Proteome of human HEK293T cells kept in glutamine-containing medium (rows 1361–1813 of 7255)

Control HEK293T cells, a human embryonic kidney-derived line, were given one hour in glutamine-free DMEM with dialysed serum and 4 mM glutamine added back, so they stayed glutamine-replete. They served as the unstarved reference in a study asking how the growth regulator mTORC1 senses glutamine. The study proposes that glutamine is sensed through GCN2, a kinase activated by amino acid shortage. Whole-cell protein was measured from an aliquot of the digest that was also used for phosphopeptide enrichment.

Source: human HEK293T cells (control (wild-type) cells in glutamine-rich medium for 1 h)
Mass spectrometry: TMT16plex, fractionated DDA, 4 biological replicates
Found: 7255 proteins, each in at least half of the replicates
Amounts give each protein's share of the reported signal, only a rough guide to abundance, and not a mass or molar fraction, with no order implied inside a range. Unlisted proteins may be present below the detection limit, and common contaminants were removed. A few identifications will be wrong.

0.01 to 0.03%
AARS2 (Alanine--tRNA ligase, mitochondrial) [Q5JTZ9]
AARSD1 (Alanyl-tRNA editing protein Aarsd1) [Q9BTE6]
ABCF3 (ATP-binding cassette sub-family F member 3) [Q9NUQ8]
ACAA2 (3-ketoacyl-CoA thiolase, mitochondrial) [P42765]
ACAT2 (Acetyl-CoA acetyltransferase, cytosolic) [Q9BWD1]
ACBD3 (Golgi resident protein GCP60) [Q9H3P7]
ACOX1 (Peroxisomal acyl-coenzyme A oxidase 1) [Q15067]
AK1 (Adenylate kinase isoenzyme 1) [P00568]
AKAP8L (A-kinase anchor protein 8-like) [Q9ULX6]
AKAP9 (A-kinase anchor protein 9) [Q99996]
ALDH2 (Aldehyde dehydrogenase, mitochondrial) [P05091]
ALDH6A1 (Methylmalonate-semialdehyde/malonate-semialdehyde dehydrogenase [acylating], mitochondrial) [Q02252]
ALDOC (Fructose-bisphosphate aldolase C) [P09972]
AMPD2 (AMP deaminase 2) [Q01433]
ANAPC1 (Anaphase-promoting complex subunit 1) [Q9H1A4]
ANKLE2 (Ankyrin repeat and LEM domain-containing protein 2) [Q86XL3]
ANP32E (Acidic leucine-rich nuclear phosphoprotein 32 family member E) [Q9BTT0]
ANXA11 (Annexin A11) [P50995]
AP1M1 (AP-1 complex subunit mu-1) [Q9BXS5]
AP2M1 (AP-2 complex subunit mu) [Q96CW1]
ARFGAP1 (ADP-ribosylation factor GTPase-activating protein 1) [Q8N6T3]
ARIH2 (E3 ubiquitin-protein ligase ARIH2) [O95376]
ARPC1A (Actin-related protein 2/3 complex subunit 1A) [Q92747]
ASCC2 (Activating signal cointegrator 1 complex subunit 2) [Q9H1I8]
ATP2B1 (Plasma membrane calcium-transporting ATPase 1) [P20020]
ATP5ME (ATP synthase F(0) complex subunit e, mitochondrial) [P56385]
ATP5PB (ATP synthase peripheral stalk subunit b, mitochondrial) [P24539]
BAG2 (BAG family molecular chaperone regulator 2) [O95816]
BAG3 (BAG family molecular chaperone regulator 3) [O95817]
BAZ1B (Tyrosine-protein kinase BAZ1B) [Q9UIG0]
BAZ2A (Bromodomain adjacent to zinc finger domain protein 2A) [Q9UIF9]
BICD2 (Protein bicaudal D homolog 2) [Q8TD16]
BPNT1 (3'(2'),5'-bisphosphate nucleotidase 1) [O95861]
BPTF (Nucleosome-remodeling factor subunit BPTF) [Q12830]
BRD4 (Bromodomain-containing protein 4) [O60885]
BTAF1 (TATA-binding protein-associated factor 172) [O14981]
CARM1 (Histone-arginine methyltransferase CARM1) [Q86X55]
CARS1 (Cysteine--tRNA ligase, cytoplasmic) [P49589]
CASKIN2 (Caskin-2) [Q8WXE0]
CAST (Calpastatin) [P20810]
CAT (Catalase) [P04040]
CBX5 (Chromobox protein homolog 5) [P45973]
CC2D1A (Coiled-coil and C2 domain-containing protein 1A) [Q6P1N0]
CCNB1 (G2/mitotic-specific cyclin-B1) [P14635]
CD2AP (CD2-associated protein) [Q9Y5K6]
CD2BP2 (CD2 antigen cytoplasmic tail-binding protein 2) [O95400]
CDC123 (Translation initiation factor eIF2 assembly protein) [O75794]
CDC27 (Cell division cycle protein 27 homolog) [P30260]
CDK5 (Cyclin-dependent kinase 5) [Q00535]
CENPF (Centromere protein F) [P49454]
CERT1 (Ceramide transfer protein) [Q9Y5P4]
CFAP298 (Cilia- and flagella-associated protein 298) [P57076]
CGGBP1 (CGG triplet repeat-binding protein 1) [Q9UFW8]
CHD1L (Chromodomain-helicase-DNA-binding protein 1-like) [Q86WJ1]
CKAP2 (Cytoskeleton-associated protein 2) [Q8WWK9]
CLPP (ATP-dependent Clp protease proteolytic subunit, mitochondrial) [Q16740]
CLTB (Clathrin light chain B) [P09497]
CNDP2 (Cytosolic non-specific dipeptidase) [Q96KP4]
CNOT3 (CCR4-NOT transcription complex subunit 3) [O75175]
COA3 (Cytochrome c oxidase assembly factor 3 homolog, mitochondrial) [Q9Y2R0]
COA7 (Cytochrome c oxidase assembly factor 7) [Q96BR5]
COLGALT1 (Procollagen galactosyltransferase 1) [Q8NBJ5]
COPG2 (Coatomer subunit gamma-2) [Q9UBF2]
COPS2 (COP9 signalosome complex subunit 2) [P61201]
COPS6 (COP9 signalosome complex subunit 6) [Q7L5N1]
CORO7 (Coronin-7) [P57737]
COTL1 (Coactosin-like protein) [Q14019]
COX5A (Cytochrome c oxidase subunit 5A, mitochondrial) [P20674]
CPSF3 (Cleavage and polyadenylation specificity factor subunit 3) [Q9UKF6]
CRYZ (Quinone oxidoreductase) [Q08257]
CSNK1A1 (Casein kinase I isoform alpha) [P48729]
CSTB (Cystatin-B) [P04080]
CSTF3 (Cleavage stimulation factor subunit 3) [Q12996]
CTBP2 (C-terminal-binding protein 2) [P56545]
CTNNB1 (Catenin beta-1) [P35222]
CYCS (Cytochrome c) [P99999]
CYRIB (CYFIP-related Rac1 interactor B) [Q9NUQ9]
DAZAP1 (DAZ-associated protein 1) [Q96EP5]
DBNL (Drebrin-like protein) [Q9UJU6]
DCAF1 (DDB1- and CUL4-associated factor 1) [Q9Y4B6]
DCUN1D5 (DCN1-like protein 5) [Q9BTE7]
DDAH1 (N(G),N(G)-dimethylarginine dimethylaminohydrolase 1) [O94760]
DDX41 (Probable ATP-dependent RNA helicase DDX41) [Q9UJV9]
DDX47 (Probable ATP-dependent RNA helicase DDX47) [Q9H0S4]
DENR (Density-regulated protein) [O43583]
DHX29 (ATP-dependent RNA helicase DHX29) [Q7Z478]
DHX36 (ATP-dependent DNA/RNA helicase DHX36) [Q9H2U1]
DICER1 (Endoribonuclease Dicer) [Q9UPY3]
DIDO1 (Death-inducer obliterator 1) [Q9BTC0]
DLGAP5 (Disks large-associated protein 5) [Q15398]
DLST (Dihydrolipoyllysine-residue succinyltransferase component of 2-oxoglutarate dehydrogenase complex, mitochondrial) [P36957]
DNAJA3 (DnaJ homolog subfamily A member 3, mitochondrial) [Q96EY1]
DNAJB6 (DnaJ homolog subfamily B member 6) [O75190]
DNAJC2 (DnaJ homolog subfamily C member 2) [Q99543]
DNPH1 (5-hydroxymethyl-dUMP N-hydrolase) [O43598]
DOCK7 (Dedicator of cytokinesis protein 7) [Q96N67]
DSTN (Destrin) [P60981]
ECH1 (Delta(3,5)-Delta(2,4)-dienoyl-CoA isomerase, mitochondrial) [Q13011]
EFHD2 (EF-hand domain-containing protein D2) [Q96C19]
EHD4 (EH domain-containing protein 4) [Q9H223]
EIF1AX (Eukaryotic translation initiation factor 1A, X-chromosomal) [P47813]
EIF2D (Eukaryotic translation initiation factor 2D) [P41214]
EIF3K (Eukaryotic translation initiation factor 3 subunit K) [Q9UBQ5]
EIF3M (Eukaryotic translation initiation factor 3 subunit M) [Q7L2H7]
EIF4E (Eukaryotic translation initiation factor 4E) [P06730]
EIF6 (Eukaryotic translation initiation factor 6) [P56537]
ELOC (Elongin-C) [Q15369]
ENSA (Alpha-endosulfine) [O43768]
ENY2 (Transcription and mRNA export factor ENY2) [Q9NPA8]
EPB41L3 (Band 4.1-like protein 3) [Q9Y2J2]
ESYT2 (Extended synaptotagmin-2) [A0FGR8]
EXOSC6 (Exosome complex component MTR3) [Q5RKV6]
EXOSC7 (Exosome complex component RRP42) [Q15024]
FAM120A (Constitutive coactivator of PPAR-gamma-like protein 1) [Q9NZB2]
FANCD2 (Fanconi anemia group D2 protein) [Q9BXW9]
FDXR (NADPH:adrenodoxin oxidoreductase, mitochondrial) [P22570]
FKBP1A (Peptidyl-prolyl cis-trans isomerase FKBP1A) [P62942]
FOXK1 (Forkhead box protein K1) [P85037]
FTO (Alpha-ketoglutarate-dependent dioxygenase FTO) [Q9C0B1]
FXR2 (RNA-binding protein FXR2) [P51116]
GABARAPL2 (Gamma-aminobutyric acid receptor-associated protein-like 2) [P60520]
GAK (Cyclin-G-associated kinase) [O14976]
GALK1 (Galactokinase) [P51570]
GAR1 (H/ACA ribonucleoprotein complex subunit 1) [Q9NY12]
GCC2 (GRIP and coiled-coil domain-containing protein 2) [Q8IWJ2]
GET3 (ATPase GET3) [O43681]
GHITM (Growth hormone-inducible transmembrane protein) [Q9H3K2]
GLMN (Glomulin) [Q92990]
GLO1 (Lactoylglutathione lyase) [Q04760]
GLS (Glutaminase kidney isoform, mitochondrial) [O94925]
GLUL (Glutamine synthetase) [P15104]
GMFB (Glia maturation factor beta) [P60983]
GNAS (Guanine nucleotide-binding protein G(s) subunit alpha isoforms XLas) [Q5JWF2]
GNL3L (Guanine nucleotide-binding protein-like 3-like protein) [Q9NVN8]
GNPDA1 (Glucosamine-6-phosphate deaminase 1) [P46926]
GOLGA2 (Golgin subfamily A member 2) [Q08379]
GOLT1B (Vesicle transport protein GOT1B) [Q9Y3E0]
GPATCH4 (G patch domain-containing protein 4) [Q5T3I0]
GPATCH8 (G patch domain-containing protein 8) [Q9UKJ3]
GPKOW (G-patch domain and KOW motifs-containing protein) [Q92917]
GPS1 (COP9 signalosome complex subunit 1) [Q13098]
GRHPR (Glyoxylate reductase/hydroxypyruvate reductase) [Q9UBQ7]
GRIPAP1 (GRIP1-associated protein 1) [Q4V328]
GSTK1 (Glutathione S-transferase kappa 1) [Q9Y2Q3]
GTF3C3 (General transcription factor 3C polypeptide 3) [Q9Y5Q9]
GTF3C4 (General transcription factor 3C polypeptide 4) [Q9UKN8]
GTPBP1 (GTP-binding protein 1) [O00178]
H1-2 (Histone H1.2) [P16403]
HDDC2 (5'-deoxynucleotidase HDDC2) [Q7Z4H3]
HEXA (Beta-hexosaminidase subunit alpha) [P06865]
HIP1 (Huntingtin-interacting protein 1) [O00291]
HIRIP3 (HIRA-interacting protein 3) [Q9BW71]
HLTF (Helicase-like transcription factor) [Q14527]
HMMR (Hyaluronan mediated motility receptor) [O75330]
HNRNPH2 (Heterogeneous nuclear ribonucleoprotein H2) [P55795]
HOOK1 (Protein Hook homolog 1) [Q9UJC3]
HSPB1 (Heat shock protein beta-1) [P04792]
HSPBP1 (Hsp70-binding protein 1) [Q9NZL4]
ILK (Scaffold protein ILK) [Q13418]
INTS3 (Integrator complex subunit 3) [Q68E01]
ISCU (Iron-sulfur cluster assembly enzyme ISCU) [Q9H1K1]
ISOC1 (Isochorismatase domain-containing protein 1) [Q96CN7]
IST1 (IST1 homolog) [P53990]
ISY1 (Pre-mRNA-splicing factor ISY1 homolog) [Q9ULR0]
JMJD6 (Bifunctional arginine demethylase and lysyl-hydroxylase JMJD6) [Q6NYC1]
KAT7 (Histone acetyltransferase KAT7) [O95251]
KIFBP (KIF-binding protein) [Q96EK5]
KLC2 (Kinesin light chain 2) [Q9H0B6]
KLC4 (Kinesin light chain 4) [Q9NSK0]
KPNA3 (Importin subunit alpha-4) [O00505]
KRI1 (Protein KRI1 homolog) [Q8N9T8]
LAMB1 (Laminin subunit beta-1) [P07942]
LARP4B (La-related protein 4B) [Q92615]
LARP7 (La-related protein 7) [Q4G0J3]
LARS2 (Leucine--tRNA ligase, mitochondrial) [Q15031]
LGALS3BP (Galectin-3-binding protein) [Q08380]
LIN7C (Protein lin-7 homolog C) [Q9NUP9]
LRRC40 (Leucine-rich repeat-containing protein 40) [Q9H9A6]
LUZP1 (Leucine zipper protein 1) [Q86V48]
LYPLA2 (Acyl-protein thioesterase 2) [O95372]
MACROH2A2 (Core histone macro-H2A.2) [Q9P0M6]
MAD2L1 (Mitotic spindle assembly checkpoint protein MAD2A) [Q13257]
MAP1A (Microtubule-associated protein 1A) [P78559]
MAP2K6 (Dual specificity mitogen-activated protein kinase kinase 6) [P52564]
MARCKS (Myristoylated alanine-rich C-kinase substrate) [P29966]
MAT2B (Methionine adenosyltransferase 2 subunit beta) [Q9NZL9]
MBD3 (Methyl-CpG-binding domain protein 3) [O95983]
MCCC2 (Methylcrotonoyl-CoA carboxylase beta chain, mitochondrial) [Q9HCC0]
ME2 (NAD-dependent malic enzyme, mitochondrial) [P23368]
MED1 (Mediator of RNA polymerase II transcription subunit 1) [Q15648]
METAP2 (Methionine aminopeptidase 2) [P50579]
MGST3 (Glutathione S-transferase 3, mitochondrial) [O14880]
MICOS13 (MICOS complex subunit MIC13) [Q5XKP0]
MIX23 (Protein MIX23) [Q4VC31]
MLEC (Malectin) [Q14165]
MMUT (Methylmalonyl-CoA mutase, mitochondrial) [P22033]
MON2 (Protein MON2 homolog) [Q7Z3U7]
MPI (Mannose-6-phosphate isomerase) [P34949]
MRI1 (Methylthioribose-1-phosphate isomerase) [Q9BV20]
MRPL11 (Large ribosomal subunit protein uL11m) [Q9Y3B7]
MRPL15 (Large ribosomal subunit protein uL15m) [Q9P015]
MRPL19 (Large ribosomal subunit protein bL19m) [P49406]
MRPL37 (Large ribosomal subunit protein mL37) [Q9BZE1]
MRPL44 (Large ribosomal subunit protein mL44) [Q9H9J2]
MRPS2 (Small ribosomal subunit protein uS2m) [Q9Y399]
MRPS31 (Small ribosomal subunit protein mS31) [Q92665]
MSI1 (RNA-binding protein Musashi homolog 1) [O43347]
MTA1 (Metastasis-associated protein MTA1) [Q13330]
MTCH2 (Mitochondrial carrier homolog 2) [Q9Y6C9]
MTR (Methionine synthase) [Q99707]
MTX1 (Metaxin-1) [Q13505]
MYG1 (MYG1 exonuclease) [Q9HB07]
MYH14 (Myosin-14) [Q7Z406]
MYO1B (Unconventional myosin-Ib) [O43795]
MYO1C (Unconventional myosin-Ic) [O00159]
MYO1D (Unconventional myosin-Id) [O94832]
NAA25 (N-alpha-acetyltransferase 25, NatB auxiliary subunit) [Q14CX7]
NAE1 (NEDD8-activating enzyme E1 regulatory subunit) [Q13564]
NAPA (Alpha-soluble NSF attachment protein) [P54920]
NCLN (BOS complex subunit NCLN) [Q969V3]
NCOA5 (Nuclear receptor coactivator 5) [Q9HCD5]
NDC80 (Kinetochore protein NDC80 homolog) [O14777]
NDUFA4 (Cytochrome c oxidase subunit NDUFA4) [O00483]
NDUFAB1 (Acyl carrier protein, mitochondrial) [O14561]
NDUFB7 (NADH dehydrogenase [ubiquinone] 1 beta subcomplex subunit 7) [P17568]
NDUFS2 (NADH dehydrogenase [ubiquinone] iron-sulfur protein 2, mitochondrial) [O75306]
NDUFV1 (NADH dehydrogenase [ubiquinone] flavoprotein 1, mitochondrial) [P49821]
NELFB (Negative elongation factor B) [Q8WX92]
NF1 (Neurofibromin) [P21359]
NIF3L1 (NIF3-like protein 1) [Q9GZT8]
NIFK (MKI67 FHA domain-interacting nucleolar phosphoprotein) [Q9BYG3]
NIPBL (Nipped-B-like protein) [Q6KC79]
NIPSNAP2 (Protein NipSnap homolog 2) [O75323]
NKTR (NK-tumor recognition protein) [P30414]
NOL6 (Nucleolar protein 6) [Q9H6R4]
NOMO1 (BOS complex subunit NOMO1) [Q15155]
NSA2 (Ribosome biogenesis protein NSA2 homolog) [O95478]
NSDHL (Sterol-4-alpha-carboxylate 3-dehydrogenase, decarboxylating) [Q15738]
NT5DC1 (5'-nucleotidase domain-containing protein 1) [Q5TFE4]
NUCB1 (Nucleobindin-1) [Q02818]
NUCB2 (Nucleobindin-2) [P80303]
NUP54 (Nucleoporin p54) [Q7Z3B4]
NUP58 (Nucleoporin p58/p45) [Q9BVL2]
NUP62 (Nuclear pore glycoprotein p62) [P37198]
OCRL (Inositol polyphosphate 5-phosphatase OCRL) [Q01968]
OSBPL9 (Oxysterol-binding protein-related protein 9) [Q96SU4]
OXA1L (Mitochondrial inner membrane protein OXA1L) [Q15070]
PALLD (Palladin) [Q8WX93]
PARN (Poly(A)-specific ribonuclease PARN) [O95453]
PBDC1 (Protein PBDC1) [Q9BVG4]
PCNT (Pericentrin) [O95613]
PDAP1 (28 kDa heat- and acid-stable phosphoprotein) [Q13442]
PDCL3 (Phosducin-like protein 3) [Q9H2J4]
PDE12 (2',5'-phosphodiesterase 12) [Q6L8Q7]
PDHX (Pyruvate dehydrogenase protein X component, mitochondrial) [O00330]
PDLIM5 (PDZ and LIM domain protein 5) [Q96HC4]
PDS5B (Sister chromatid cohesion protein PDS5 homolog B) [Q9NTI5]
PELP1 (Proline-, glutamic acid- and leucine-rich protein 1) [Q8IZL8]
PEPD (Xaa-Pro dipeptidase) [P12955]
PEX19 (Peroxisomal biogenesis factor 19) [P40855]
PFKL (ATP-dependent 6-phosphofructokinase, liver type) [P17858]
PGAM5 (Serine/threonine-protein phosphatase PGAM5, mitochondrial) [Q96HS1]
PGP (Glycerol-3-phosphate phosphatase) [A6NDG6]
PHF5A (PHD finger-like domain-containing protein 5A) [Q7RTV0]
PHPT1 (14 kDa phosphohistidine phosphatase) [Q9NRX4]
PI4KB (Phosphatidylinositol 4-kinase beta) [Q9UBF8]
PICALM (Phosphatidylinositol-binding clathrin assembly protein) [Q13492]
PKN1 (Serine/threonine-protein kinase N1) [Q16512]
PLCG1 (1-phosphatidylinositol 4,5-bisphosphate phosphodiesterase gamma-1) [P19174]
PLK1 (Serine/threonine-protein kinase PLK1) [P53350]
PLOD1 (Procollagen-lysine,2-oxoglutarate 5-dioxygenase 1) [Q02809]
PLOD2 (Procollagen-lysine,2-oxoglutarate 5-dioxygenase 2) [O00469]
PML (Protein PML) [P29590]
PMPCA (Mitochondrial-processing peptidase subunit alpha) [Q10713]
POGZ (Pogo transposable element with ZNF domain) [Q7Z3K3]
POLA2 (DNA polymerase alpha subunit B) [Q14181]
POLDIP2 (Polymerase delta-interacting protein 2) [Q9Y2S7]
POLR1C (DNA-directed RNA polymerases I and III subunit RPAC1) [O15160]
POLR2E (DNA-directed RNA polymerases I, II, and III subunit RPABC1) [P19388]
POP1 (Ribonucleases P/MRP protein subunit POP1) [Q99575]
PPIH (Peptidyl-prolyl cis-trans isomerase H) [O43447]
PPP1R10 (Serine/threonine-protein phosphatase 1 regulatory subunit 10) [Q96QC0]
PPP1R7 (Protein phosphatase 1 regulatory subunit 7) [Q15435]
PPP2R1B (Serine/threonine-protein phosphatase 2A 65 kDa regulatory subunit A beta isoform) [P30154]
PPP2R2A (Serine/threonine-protein phosphatase 2A 55 kDa regulatory subunit B alpha isoform) [P63151]
PQBP1 (Polyglutamine-binding protein 1) [O60828]
PRC1 (Protein regulator of cytokinesis 1) [O43663]
PRIM1 (DNA primase small subunit) [P49642]
PRIM2 (DNA primase large subunit) [P49643]
PRKAR1A (cAMP-dependent protein kinase type I-alpha regulatory subunit) [P10644]
PRKCD (Protein kinase C delta type) [Q05655]
PRP4K (Serine/threonine-protein kinase PRP4 homolog) [Q13523]
PRPF3 (U4/U6 small nuclear ribonucleoprotein Prp3) [O43395]
PRPF31 (U4/U6 small nuclear ribonucleoprotein Prp31) [Q8WWY3]
PRPF38A (Pre-mRNA-splicing factor 38A) [Q8NAV1]
PRXL2A (Peroxiredoxin-like 2A) [Q9BRX8]
PSMB3 (Proteasome subunit beta type-3) [P49720]
PSMD14 (26S proteasome non-ATPase regulatory subunit 14) [O00487]
PTMS (Parathymosin) [P20962]
PTPN1 (Tyrosine-protein phosphatase non-receptor type 1) [P18031]
PUM3 (Pumilio homolog 3) [Q15397]
PUS7 (Pseudouridylate synthase 7 homolog) [Q96PZ0]
PYCR1 (Pyrroline-5-carboxylate reductase 1, mitochondrial) [P32322]
QRICH1 (Transcriptional regulator QRICH1) [Q2TAL8]
RAB11FIP1 (Rab11 family-interacting protein 1) [Q6WKZ4]
RAB14 (Ras-related protein Rab-14) [P61106]
RAB18 (Ras-related protein Rab-18) [Q9NP72]
RAB35 (Ras-related protein Rab-35) [Q15286]
RAB3GAP1 (Rab3 GTPase-activating protein catalytic subunit) [Q15042]
RAB3GAP2 (Rab3 GTPase-activating protein non-catalytic subunit) [Q9H2M9]
RAB5C (Ras-related protein Rab-5C) [P51148]
RABEP1 (Rab GTPase-binding effector protein 1) [Q15276]
RABGGTA (Geranylgeranyl transferase type-2 subunit alpha) [Q92696]
RAD18 (E3 ubiquitin-protein ligase RAD18) [Q9NS91]
RADX (RPA-related protein RADX) [Q6NSI4]
RANBP3 (Ran-binding protein 3) [Q9H6Z4]
RAP1GDS1 (Rap1 GTPase-GDP dissociation stimulator 1) [P52306]
RB1 (Retinoblastoma-associated protein) [P06400]
RBBP5 (Retinoblastoma-binding protein 5) [Q15291]
RBM12 (RNA-binding protein 12) [Q9NTZ6]
RBM12B (RNA-binding protein 12B) [Q8IXT5]
RBM19 (Probable RNA-binding protein 19) [Q9Y4C8]
RBM5 (RNA-binding protein 5) [P52756]
RBM6 (RNA-binding protein 6) [P78332]
RCL1 (RNA 3'-terminal phosphate cyclase-like protein) [Q9Y2P8]
REXO2 (Oligoribonuclease, mitochondrial) [Q9Y3B8]
RFC3 (Replication factor C subunit 3) [P40938]
RFC5 (Replication factor C subunit 5) [P40937]
RHEB (GTP-binding protein Rheb) [Q15382]
RIGI (Antiviral innate immune response receptor RIG-I) [O95786]
RNPS1 (RNA-binding protein with serine-rich domain 1) [Q15287]
RPA2 (Replication protein A 32 kDa subunit) [P15927]
RPL14 (Large ribosomal subunit protein eL14) [P50914]
RPL27A (Large ribosomal subunit protein uL15) [P46776]
RPRD1A (Regulation of nuclear pre-mRNA domain-containing protein 1A) [Q96P16]
RPRD2 (Regulation of nuclear pre-mRNA domain-containing protein 2) [Q5VT52]
RPS14 (Small ribosomal subunit protein uS11) [P62263]
RPS27 (Small ribosomal subunit protein eS27) [P42677]
RRP1 (Ribosomal RNA processing protein 1 homolog A) [P56182]
RRP15 (RRP15-like protein) [Q9Y3B9]
RTN3 (Reticulon-3) [O95197]
RUFY1 (RUN and FYVE domain-containing protein 1) [Q96T51]
SAAL1 (Protein SAAL1) [Q96ER3]
SACM1L (Phosphatidylinositol-3-phosphatase SAC1) [Q9NTJ5]
SAFB2 (Scaffold attachment factor B2) [Q14151]
SCAF11 (Protein SCAF11) [Q99590]
SCAF8 (SR-related and CTD-associated factor 8) [Q9UPN6]
SCD (Stearoyl-CoA desaturase) [O00767]
SCFD1 (Sec1 family domain-containing protein 1) [Q8WVM8]
SCRN1 (Secernin-1) [Q12765]
SCYL1 (N-terminal kinase-like protein) [Q96KG9]
SEC11A (Signal peptidase complex catalytic subunit SEC11A) [P67812]
SEC16A (Protein transport protein Sec16A) [O15027]
SEC22B (Vesicle-trafficking protein SEC22b) [O75396]
SEC24C (Protein transport protein Sec24C) [P53992]
SEC62 (Translocation protein SEC62) [Q99442]
SEC63 (Translocation protein SEC63 homolog) [Q9UGP8]
SF3B4 (Splicing factor 3B subunit 4) [Q15427]
SF3B6 (Splicing factor 3B subunit 6) [Q9Y3B4]
SH3GLB1 (Endophilin-B1) [Q9Y371]
SH3GLB2 (Endophilin-B2) [Q9NR46]
SHTN1 (Shootin-1) [A0MZ66]
SIN3A (Paired amphipathic helix protein Sin3a) [Q96ST3]
SKIC2 (Superkiller complex protein 2) [Q15477]
SKIC8 (Superkiller complex protein 8) [Q9GZS3]
SLC25A24 (Mitochondrial adenyl nucleotide antiporter SLC25A24) [Q6NUK1]
SLC25A4 (ADP/ATP translocase 1) [P12235]
SLC4A1AP (Kanadaptin) [Q9BWU0]
SLTM (SAFB-like transcription modulator) [Q9NWH9]
SMARCAD1 (SWI/SNF-related matrix-associated actin-dependent regulator of chromatin subfamily A containing DEAD/H box 1) [Q9H4L7]
SMARCB1 (SWI/SNF-related matrix-associated actin-dependent regulator of chromatin subfamily B member 1) [Q12824]
SMG1 (Serine/threonine-protein kinase SMG1) [Q96Q15]
SNRNP40 (U5 small nuclear ribonucleoprotein 40 kDa protein) [Q96DI7]
SNRPF (Small nuclear ribonucleoprotein F) [P62306]
SPART (Spartin) [Q8N0X7]
SPR (Sepiapterin reductase) [P35270]
SPTBN2 (Spectrin beta chain, non-erythrocytic 2) [O15020]
SRRM1 (Serine/arginine repetitive matrix protein 1) [Q8IYB3]
SRSF10 (Serine/arginine-rich splicing factor 10) [O75494]
SRSF5 (Serine/arginine-rich splicing factor 5) [Q13243]
SSU72 (RNA polymerase II subunit A C-terminal domain phosphatase SSU72) [Q9NP77]
STRN (Striatin) [O43815]
SUCLG1 (Succinate--CoA ligase [ADP/GDP-forming] subunit alpha, mitochondrial) [P53597]
SUGP2 (SURP and G-patch domain-containing protein 2) [Q8IX01]
SULT1A1 (Sulfotransferase 1A1) [P50225]
TATDN1 (Deoxyribonuclease TATDN1) [Q6P1N9]
TBRG4 (FAST kinase domain-containing protein 4) [Q969Z0]
TCAF1 (TRPM8 channel-associated factor 1) [Q9Y4C2]
TCEA1 (Transcription elongation factor A protein 1) [P23193]
THOC3 (THO complex subunit 3) [Q96J01]
THUMPD1 (THUMP domain-containing protein 1) [Q9NXG2]
THYN1 (Thymocyte nuclear protein 1) [Q9P016]
TIMELESS (Protein timeless homolog) [Q9UNS1]
TIMM13 (Mitochondrial import inner membrane translocase subunit Tim13) [Q9Y5L4]
TIMM50 (Mitochondrial import inner membrane translocase subunit TIM50) [Q3ZCQ8]
TLE3 (Transducin-like enhancer protein 3) [Q04726]
TM9SF3 (Transmembrane 9 superfamily member 3) [Q9HD45]
TMEM109 (Voltage-gated monoatomic cation channel TMEM109) [Q9BVC6]
TMOD3 (Tropomodulin-3) [Q9NYL9]
TMX1 (Thioredoxin-related transmembrane protein 1) [Q9H3N1]
TMX3 (Protein disulfide-isomerase TMX3) [Q96JJ7]
TOMM40 (Mitochondrial import receptor subunit TOM40 homolog) [O96008]
TOP2B (DNA topoisomerase 2-beta) [Q02880]
TPD52 (Tumor protein D52) [P55327]
TRA2B (Transformer-2 protein homolog beta) [P62995]
TRAPPC3 (Trafficking protein particle complex subunit 3) [O43617]
TRAPPC8 (Trafficking protein particle complex subunit 8) [Q9Y2L5]
TRIM25 (E3 ubiquitin/ISG15 ligase TRIM25) [Q14258]
TRIP12 (E3 ubiquitin-protein ligase TRIP12) [Q14669]
TRMT6 (tRNA (adenine(58)-N(1))-methyltransferase non-catalytic subunit TRM6) [Q9UJA5]
TRRAP (Transformation/transcription domain-associated protein) [Q9Y4A5]
TSNAX (Translin-associated protein X) [Q99598]
TUBB8 (Tubulin beta-8 chain) [Q3ZCM7]
TUBG1 (Tubulin gamma-1 chain) [P23258]
TWF1 (Twinfilin-1) [Q12792]
TWF2 (Twinfilin-2) [Q6IBS0]
TXNDC9 (Thioredoxin domain-containing protein 9) [O14530]
UBE2I (SUMO-conjugating enzyme UBC9) [P63279]
UBE3C (Ubiquitin-protein ligase E3C) [Q15386]
UFD1 (Ubiquitin recognition factor in ER-associated degradation protein 1) [Q92890]
UFL1 (E3 UFM1-protein ligase 1) [O94874]
UPF2 (Regulator of nonsense transcripts 2) [Q9HAU5]
URB1 (Nucleolar pre-ribosomal-associated protein 1) [O60287]
URB2 (Unhealthy ribosome biogenesis protein 2 homolog) [Q14146]
UROD (Uroporphyrinogen decarboxylase) [P06132]
USP10 (Ubiquitin carboxyl-terminal hydrolase 10) [Q14694]
USP11 (Ubiquitin carboxyl-terminal hydrolase 11) [P51784]
USP24 (Ubiquitin carboxyl-terminal hydrolase 24) [Q9UPU5]
USP48 (Ubiquitin carboxyl-terminal hydrolase 48) [Q86UV5]
UTP6 (U3 small nucleolar RNA-associated protein 6 homolog) [Q9NYH9]
VAC14 (Protein VAC14 homolog) [Q08AM6]
VAPB (Vesicle-associated membrane protein-associated protein B/C) [O95292]
VIRMA (Protein virilizer homolog) [Q69YN4]
VPS33B (Vacuolar protein sorting-associated protein 33B) [Q9H267]
VPS4A (Vacuolar protein sorting-associated protein 4A) [Q9UN37]
WASHC2A (WASH complex subunit 2A) [Q641Q2]
WASHC5 (WASH complex subunit 5) [Q12768]
WBP11 (WW domain-binding protein 11) [Q9Y2W2]
WDR11 (WD repeat-containing protein 11) [Q9BZH6]
WDR33 (pre-mRNA 3' end processing protein WDR33) [Q9C0J8]
WDR70 (WD repeat-containing protein 70) [Q9NW82]
WDR82 (WD repeat-containing protein 82) [Q6UXN9]
YARS2 (Tyrosine--tRNA ligase, mitochondrial) [Q9Y2Z4]
YBX3 (Y-box-binding protein 3) [P16989]
YKT6 (Synaptobrevin homolog YKT6) [O15498]
YTHDC2 (3'-5' RNA helicase YTHDC2) [Q9H6S0]
ZC3H11A (Zinc finger CCCH domain-containing protein 11A) [O75152]
ZC3H13 (Zinc finger CCCH domain-containing protein 13) [Q5T200]
ZC3H14 (Zinc finger CCCH domain-containing protein 14) [Q6PJT7]
ZC3H7A (Zinc finger CCCH domain-containing protein 7A) [Q8IWR0]
ZMPSTE24 (CAAX prenyl protease 1 homolog) [O75844]
ZNF207 (BUB3-interacting and GLEBS motif-containing protein ZNF207) [O43670]
ZPR1 (Zinc finger protein ZPR1) [O75312]